## Homo sapiens OTUD4 (OTU domain-containing protein 4) (entries 1 to 248 of 497)

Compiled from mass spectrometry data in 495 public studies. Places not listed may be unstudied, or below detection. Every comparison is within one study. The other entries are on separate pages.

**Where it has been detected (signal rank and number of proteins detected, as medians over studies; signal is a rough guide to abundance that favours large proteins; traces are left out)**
- LM2 cells	no. 810 of 7400 (1 study)
- D283 Med cells	no. 1600 of 9600 (1 study)
- cultured breast cell line	no. 1400 of 6900 (1 study)
- giant cell tumor of bone cells	no. 1600 of 7000 (1 study)
- ARPE-19 cells	no. 1900 of 8300 (1 study)
- EBC-1 cells	no. 1900 of 7100 (1 study)
- osteosarcoma cells	no. 1900 of 7100 (1 study)
- B cells	no. 1500 of 4400 (2 studies, 1400 to 1700)
- hCMEC/D3 cells	no. 1800 of 5500 (2 studies, 650 to 2900)
- MEL202 R625G-DEG cells	no. 2100 of 7900 (1 study)
- hESC-derived organoids	no. 2100 of 7200 (1 study)
- osteoblasts	no. 2100 of 7100 (1 study)
- bone marrow mesenchymal stem cells	no. 1900 of 5500 (2 studies, 1600 to 2100)
- HT-1080 cells	no. 2300 of 8500 (2 studies, 2300 to 2400)
- THP-1 macrophages (Homo sapiens with Vaccinia virus)	no. 2200 of 7200 (1 study)
- luminal progenitor cells	no. 2000 of 5800 (1 study)
- skeletal muscle	no. 1800 of 4900 (2 studies, 490 to 3200)
- HCCLM3 cells	no. 2000 of 5800 (1 study)
- bronchial epithelial cells	no. 2000 of 5500 (1 study)
- SCC13 cells	no. 1800 of 4400 (1 study)
- HaCaT cells (Homo sapiens with Human alphaherpesvirus 1)	no. 2200 of 6600 (1 study)
- kidney tubular epithelial cells	no. 2600 of 9200 (1 study)
- SNU-C5 cells (Homo sapiens with Escherichia coli)	no. 2600 of 9100 (1 study)
- KBM-7 cells	no. 2400 of 7500 (1 study)
- trophectoderm-like cells	no. 2500 of 8600 (1 study)
- NCI-H929 cells	no. 2500 of 8500 (1 study)
- bronchial epithelial cells (Homo sapiens with Severe acute respiratory syndrome coronavirus 2)	no. 2000 of 5400 (1 study)
- fibroblasts (Homo sapiens with Human betaherpesvirus 5)	no. 2300 of 6900 (1 study)
- germinal vesicle oocytes	no. 2200 of 6000 (1 study)
- 1BR3-hTERT cells	no. 2500 of 7400 (1 study)
- HLE-B3 cells	no. 2000 of 4600 (1 study)
- A-498 cells	no. 2500 of 7400 (1 study)
- SNU-C5 cells	no. 2600 of 8000 (1 study)
- bronchial epithelial cells (Homo sapiens with Severe acute respiratory syndrome-related coronavirus)	no. 2100 of 5400 (1 study)
- hTERT RPE-1 cells	no. 2500 of 7100 (3 studies, 2000 to 3300)
- TIG-3 cells	no. 2400 of 6700 (1 study)
- cancer cell lines	no. 2500 of 6900 (2 studies, 2100 to 2800)
- PNT1A cells	no. 2200 of 5300 (1 study)
- pancreatic duct-like organoids	no. 1900 of 3900 (1 study)
- LS180 cells	no. 3200 of 11000 (1 study)
- NCI-H1568 cells	no. 2600 of 7200 (1 study)
- UM-UC-3 cells	no. 2200 of 5200 (1 study)
- dermal microvascular endothelial cells	no. 2600 of 6700 (2 studies)
- testis	no. 2400 of 5700 (1 study)
- NALM-6 cells	no. 2900 of 8100 (1 study)
- PC-3 cells	no. 2700 of 7200 (6 studies, 2100 to 4700)
- ovarian clear cell carcinoma cells	no. 2500 of 6100 (1 study)
- iPSC-derived retinal pigment epithelium	no. 2800 of 7600 (1 study)
- skeletal muscle fibers	no. 1800 of 3200 (1 study)
- K029A cells	no. 2600 of 6600 (1 study)
- THP-1 macrophages	no. 2200 of 4900 (5 studies, 2100 to 3600)
- CD8+ T cells	no. 1500 of 2100 (1 study)
- naive pluripotent stem cells	no. 2100 of 4300 (1 study)
- monocytes	no. 1600 of 2300 (1 study)
- SaOS-2 cells	no. 2400 of 5400 (2 studies, 2200 to 2600)
- MFM223 and MDA-MB-231 cells	no. 2700 of 6900 (1 study)
- LNCaP cells	no. 3100 of 8800 (1 study)
- RKO cells	no. 2800 of 7000 (5 studies, 1300 to 3300)
- SUM159PT cells	no. 2700 of 6800 (2 studies, 2300 to 3200)
- Hs 578T cells	no. 2400 of 5500 (1 study)
- oral squamous cell carcinoma	no. 2200 of 4600 (1 study)
- iPSC-derived myoblasts	no. 2500 of 5700 (1 study)
- DKFZ-BT40 cells	no. 2500 of 5600 (1 study)
- mesenchymal stem cells	no. 2800 of 6900 (2 studies, 2100 to 3500)
- SK-MEL-28 cells	no. 3500 of 11000 (1 study)
- BT-20 cells	no. 3100 of 8100 (1 study)
- skin fibroblasts	no. 2300 of 4400 (5 studies, 1700 to 3800)
- OCI-Ly1 cells	no. 3100 of 7900 (1 study)
- fibroblasts (Homo sapiens with Murine respirovirus)	no. 3000 of 7300 (1 study)
- A375 cells	no. 2800 of 6500 (8 studies, middle half 2600 to 3500)
- 2-cell embryo	no. 2800 of 6100 (1 study)
- fibroblasts	no. 3000 of 7000 (4 studies, 2500 to 4500)
- MDA-MB-468 cells	no. 3300 of 8800 (2 studies, 3100 to 3500)
- MDA-MB-231 cells	no. 2800 of 6400 (15 studies, middle half 2100 to 3100)
- BeWo b30 cells	no. 2200 of 4000 (1 study)
- HFFF-TERT fibroblasts (Homo sapiens with human cytomegalovirus)	no. 3100 of 7300 (1 study)
- RC-K8 cells	no. 3200 of 7800 (1 study)
- THP-1 cells	no. 2800 of 6100 (10 studies, middle half 2600 to 3300)
- pericytes (Homo sapiens with Severe acute respiratory syndrome coronavirus 2)	no. 2900 of 6500 (1 study)
- pericytes (Homo sapiens with Human immunodeficiency virus 1 with Severe acute respiratory syndrome coronavirus 2)	no. 2900 of 6500 (1 study)
- SEM cells	no. 3300 of 8100 (1 study)
- HPAC cells	no. 2800 of 6100 (1 study)
- glioma stem cells	no. 3400 of 8500 (2 studies, 3300 to 3500)
- 1321N1 cells	no. 3800 of 11000 (1 study)
- nasal epithelium ALI culture (Homo sapiens with Severe acute respiratory syndrome coronavirus 2)	no. 2400 of 4300 (1 study)
- AML cells	no. 2800 of 5700 (2 studies, 2600 to 2900)
- embryonic stem cells	no. 3300 of 8100 (4 studies, 2100 to 4600)
- placenta barrier model	no. 3100 of 7000 (1 study)
- OV81.2 cells	no. 3100 of 7200 (1 study)
- HFFF-TERT fibroblasts	no. 3100 of 6900 (2 studies, 2400 to 3800)
- dermal fibroblasts	no. 2800 of 5800 (4 studies, 1400 to 4100)
- AsPC-1 cells	no. 3000 of 6700 (1 study)
- pericytes	no. 3000 of 6500 (1 study)
- HFFF-TERT fibroblasts (Homo sapiens with Vaccinia virus)	no. 3100 of 6900 (2 studies, 2400 to 3900)
- foreskin fibroblasts	no. 3200 of 7200 (1 study)
- T24 cells	no. 3300 of 7700 (2 studies, 1800 to 4900)
- OCI-AML2 cells	no. 2700 of 5200 (2 studies, 2700 to 2800)
- pancreatic cancer cells	no. 3200 of 7000 (2 studies, 2700 to 3700)
- HMC3 cells	no. 3400 of 8100 (2 studies, 2700 to 4100)
- glioblastoma cells	no. 3500 of 8700 (2 studies, 2800 to 4300)
- THP-1 cells (Homo sapiens with Mycobacterium marinum)	no. 2100 of 3100 (1 study)
- colorectal cancer organoids	no. 3000 of 6200 (1 study)
- LX-2 cells	no. 3300 of 7300 (2 studies, 2700 to 3800)
- Flp-In T-REx 293 cells	no. 3500 of 8300 (1 study)
- MD55A3 cells	no. 3400 of 7700 (1 study)
- THP-1 cells (Homo sapiens with Semliki Forest virus)	no. 2700 of 4900 (1 study)
- EOL-1 cells	no. 2900 of 5900 (1 study)
- low-grade serous ovarian carcinoma cell lines	no. 2800 of 5500 (1 study)
- HFFF-TERT fibroblasts (Homo sapiens with Human betaherpesvirus 5)	no. 3200 of 7000 (2 studies, 3100 to 3400)
- A1847 cells	no. 2600 of 4400 (1 study)
- nasal epithelium ALI culture	no. 2500 of 4300 (1 study)
- HCT116 cells	no. 3200 of 6700 (19 studies, middle half 3000 to 3500)
- RPTEC/TERT1 cells	no. 2500 of 4000 (1 study)
- retinal pigment epithelium	no. 3300 of 7100 (1 study)
- GP2d cells	no. 3100 of 6200 (1 study)
- BxPC-3 cells	no. 2300 of 3300 (1 study)
- HFFF2 cells (Homo sapiens with Human betaherpesvirus 5)	no. 3300 of 6800 (1 study)
- esophagus	no. 2800 of 4700 (2 studies, 2200 to 3300)
- PL-21 cells	no. 3000 of 5700 (1 study)
- ME-1 cells	no. 3100 of 5800 (1 study)
- SK-OV-3 cells	no. 2700 of 4400 (2 studies, 2300 to 3100)
- 293T cells	no. 3500 of 7600 (1 study)
- HaCaT cells	no. 3700 of 8400 (3 studies, 2300 to 5100)
- 293T cells (Homo sapiens with Severe acute respiratory syndrome coronavirus 2)	no. 3500 of 7600 (1 study)
- fibroblasts (Homo sapiens with human cytomegalovirus)	no. 3300 of 6600 (1 study)
- head and neck squamous cell carcinoma tumor	no. 3900 of 9200 (1 study)
- HUVEC-CS cells	no. 3200 of 5900 (1 study)
- SW1463 cells	no. 3800 of 8600 (1 study)
- limbal epithelial stem cells	no. 2600 of 4100 (1 study)
- MCF-7 cells	no. 3500 of 7400 (11 studies, middle half 3300 to 4200)
- A549 cells (Homo sapiens with Influenza A virus)	no. 3900 of 8800 (2 studies, 2700 to 5000)
- neural progenitor cells	no. 3600 of 7500 (2 studies, 2500 to 4700)
- BLM cells	no. 3600 of 7700 (1 study)
- SK-N-SH cells (Homo sapiens with Severe acute respiratory syndrome coronavirus 2)	no. 2800 of 4600 (1 study)
- PSN1 cells	no. 3900 of 8900 (1 study)
- MIA PaCa-2 cells	no. 3400 of 6800 (5 studies, 2500 to 3700)
- SKOV3-IP1 cells	no. 3300 of 6300 (1 study)
- naive T cells	no. 3100 of 5400 (1 study)
- mesangial cells	no. 3400 of 6800 (1 study)
- BJ-5ta cells	no. 3400 of 6400 (1 study)
- lung	no. 4200 of 9800 (2 studies, 3700 to 4600)
- HEK293 cells	no. 3600 of 7200 (24 studies, middle half 3100 to 4100)
- PLB-985 cells	no. 3300 of 5900 (1 study)
- BT-549 cells	no. 3700 of 7500 (1 study)
- HEK293T cells	no. 3600 of 7200 (18 studies, middle half 2800 to 4200)
- HL-60 cells	no. 3200 of 5800 (2 studies, 3000 to 3400)
- lymphoma cell lines	no. 4100 of 9100 (1 study)
- DKFZ-BT66 cells	no. 3200 of 5700 (1 study)
- U-87 MG cells	no. 3800 of 7900 (2 studies, 3000 to 4500)
- JeKo-1 cells	no. 3200 of 5500 (1 study)
- aortic smooth muscle cells	no. 3100 of 5300 (1 study)
- tumor	no. 3400 of 6200 (1 study)
- T cells	no. 2900 of 4600 (2 studies, 2700 to 3000)
- OCI-AML5 cells	no. 3300 of 5900 (1 study)
- OCI-AML3 cells	no. 3100 of 5200 (2 studies, 3000 to 3200)
- MRC-5 cells (Homo sapiens with Simian adenovirus Y25 with Severe acute respiratory syndrome coronavirus 2)	no. 3300 of 5900 (1 study)
- JJN-3 cells	no. 4000 of 8400 (1 study)
- keratinocytes	no. 2800 of 4200 (1 study)
- iPSC-derived astrocytes	no. 3600 of 6900 (2 studies, 3200 to 4000)
- MRC-5 cells	no. 3300 of 5900 (1 study)
- U2OS cells	no. 3800 of 7600 (7 studies, 3100 to 4900)
- iPSC-derived neurons	no. 3900 of 8100 (3 studies, 3100 to 4600)
- induced pluripotent stem cells	no. 3900 of 7800 (11 studies, middle half 2700 to 4000)
- SKM-1 cells	no. 3400 of 6000 (1 study)
- choroid plexus organoids	no. 3500 of 6300 (1 study)
- MCF7 and T47D cells	no. 3800 of 7400 (1 study)
- Capan-2 cells	no. 3100 of 4900 (1 study)
- MCF10A cells	no. 3700 of 7200 (5 studies, 2800 to 4200)
- blood platelets	no. 2800 of 4100 (1 study)
- iPSC-derived cardiomyocytes	no. 3600 of 6500 (3 studies, 1500 to 4600)
- Merkel cell carcinoma xenograft tumor (Homo sapiens with Mus musculus)	no. 4600 of 11000 (1 study)
- BT40 cells	no. 3000 of 4600 (1 study)
- OECM-1 cells	no. 3600 of 6700 (1 study)
- iPS cells	no. 3800 of 7100 (2 studies, 2900 to 4600)
- T-ALL cells	no. 3900 of 7500 (1 study)
- MOLM-13 cells	no. 3900 of 7600 (2 studies, 3300 to 4500)
- iPSC-derived midbrain progenitor cells	no. 3600 of 6700 (1 study)
- MM.1S cells	no. 3700 of 6900 (4 studies, 3000 to 4400)
- medulloblastoma tumor	no. 4100 of 8300 (1 study)
- bone marrow mesenchymal stromal cells	no. 3400 of 5800 (1 study)
- HFF-1 cells (Homo sapiens with Human betaherpesvirus 5)	no. 3200 of 5100 (1 study)
- MOLT-4 cells	no. 3200 of 5000 (1 study)
- QBI-293 cells	no. 3800 of 7000 (1 study)
- MelJuSo cells	no. 3700 of 6700 (1 study)
- NCI-H660 cells	no. 4400 of 9500 (1 study)
- PANC-1 cells	no. 3800 of 7200 (4 studies, 3100 to 4300)
- Mono-Mac-6 cells	no. 3500 of 6000 (1 study)
- H441 cells	no. 4000 of 7700 (2 studies, 3900 to 4000)
- ovarian tumor	no. 4100 of 8100 (2 studies)
- Kasumi-1 cells	no. 3000 of 4500 (3 studies, 1900 to 3100)
- memory T cells	no. 3400 of 5500 (1 study)
- VL-17A cells	no. 3600 of 6100 (1 study)
- bone marrow plasma cells	no. 3500 of 5900 (1 study)
- H1299 cells	no. 4000 of 7500 (2 studies, 3500 to 4500)
- monocyte-derived macrophages	no. 3500 of 5700 (3 studies, 3000 to 3700)
- embryoid bodies	no. 3900 of 7200 (1 study)
- U-937 cells	no. 3700 of 6500 (2 studies, 3600 to 3800)
- Huh7 cells (Homo sapiens with Severe acute respiratory syndrome coronavirus 2)	no. 4000 of 7600 (1 study)
- induced neurons	no. 4100 of 8100 (2 studies, 3000 to 5300)
- cholangiocytes	no. 4000 of 7500 (1 study)
- HFFF2 cells	no. 3800 of 6700 (1 study)
- cancer-associated fibroblasts	no. 3800 of 6700 (2 studies, 2900 to 4600)
- EGI-1 cells	no. 3500 of 5800 (1 study)
- lung tumor	no. 3800 of 6800 (2 studies, 3600 to 4000)
- synovial fibroblasts	no. 3600 of 6000 (1 study)
- HT-29 cells	no. 4200 of 8300 (4 studies, 3400 to 4800)
- HAP1 cells	no. 4000 of 7200 (7 studies, 2200 to 5100)
- CD4+ T cells	no. 4100 of 7700 (2 studies, 3000 to 5100)
- MV4-11 cells	no. 3900 of 7000 (4 studies, 3000 to 4300)
- colon cancer cells	no. 3600 of 6100 (1 study)
- Ewing sarcoma cells	no. 4000 of 7300 (1 study)
- A549 cells	no. 4000 of 7400 (15 studies, middle half 3500 to 4600)
- SW1990 cells	no. 3900 of 7000 (1 study)
- GAMG cells	no. 3900 of 7000 (2 studies, 3800 to 4000)
- NIH:OVCAR-3 cells	no. 3300 of 4900 (1 study)
- SIG-M5 cells	no. 3600 of 5800 (1 study)
- N/TERT keratinocytes	no. 3200 of 4700 (1 study)
- OVCAR-3 cells	no. 4400 of 8700 (2 studies, 4100 to 4700)
- iPSC-derived microglia	no. 3800 of 6500 (1 study)
- T-REx-293 cells	no. 4500 of 8900 (1 study)
- Caco-2 cells (Homo sapiens with Severe acute respiratory syndrome coronavirus 2)	no. 4100 of 7400 (1 study)
- NCI-H1975 cells	no. 4200 of 7900 (1 study)
- MDA-MB-231-LM2 cells	no. 3500 of 5600 (1 study)
- iPSC-derived cardiac cells	no. 3900 of 6800 (1 study)
- K562 cells	no. 4000 of 7200 (12 studies, middle half 3000 to 4700)
- SH-SY5Y cells	no. 4600 of 9400 (4 studies, 4300 to 5800)
- Huh7 cells	no. 4100 of 7600 (7 studies, 2300 to 4800)
- DU145 cells	no. 3800 of 6200 (2 studies, 3400 to 4100)
- LNCaP AI cells	no. 3900 of 6700 (1 study)
- EA.hy926 cells	no. 4300 of 7900 (2 studies, 3400 to 5200)
- HEL cells	no. 3600 of 5500 (1 study)
- granulosa cells	no. 3700 of 5700 (1 study)
- KM12SM cells	no. 4000 of 6700 (1 study)
- medulloblastoma	no. 4300 of 7700 (2 studies, 4000 to 4500)
- tumor pericytes	no. 3600 of 5600 (1 study)
- HPNE cells	no. 3400 of 4900 (1 study)
- DLD-1 cells	no. 4600 of 8900 (3 studies, 3600 to 5000)
- CD34+ hematopoietic stem/progenitor cells	no. 4100 of 7000 (1 study)
- KURAMOCHI cells	no. 3500 of 5100 (1 study)
- Huh7 cells (Homo sapiens with MERS coronavirus)	no. 4100 of 6900 (1 study)
- Calu-3 cells (Homo sapiens with Severe acute respiratory syndrome coronavirus 2)	no. 4200 of 7400 (2 studies, 4100 to 4300)
- SW480 cells	no. 4400 of 7900 (5 studies, 3500 to 4900)
- HepG2 cells	no. 4300 of 7800 (7 studies, 3100 to 5000)
- A549-ACE2 cells (Homo sapiens with Severe acute respiratory syndrome coronavirus 2)	no. 3900 of 6300 (1 study)
- Jurkat cells	no. 4300 of 7500 (7 studies, 1800 to 5000)
- NCI-H292 cells	no. 3800 of 6000 (1 study)
- liver sinusoidal endothelial cells	no. 4100 of 6800 (1 study)
- pancreatic neuroendocrine neoplasm	no. 4100 of 7000 (1 study)